== Ala-Pro-Arg ==

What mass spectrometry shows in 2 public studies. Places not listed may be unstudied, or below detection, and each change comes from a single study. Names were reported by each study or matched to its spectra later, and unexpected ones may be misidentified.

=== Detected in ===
cecal contents (Mus musculus): 1 study
cecal contents (Mus musculus with Eggerthella lenta): 1 study
large intestine contents (Mus musculus): 1 study
large intestine contents (Mus musculus with Eggerthella lenta): 1 study
small intestine contents (Mus musculus): 1 study
small intestine contents (Mus musculus with Eggerthella lenta): 1 study
small intestine lumen (microbial community with Homo sapiens): 1 study
stool (microbial community with Homo sapiens): 1 study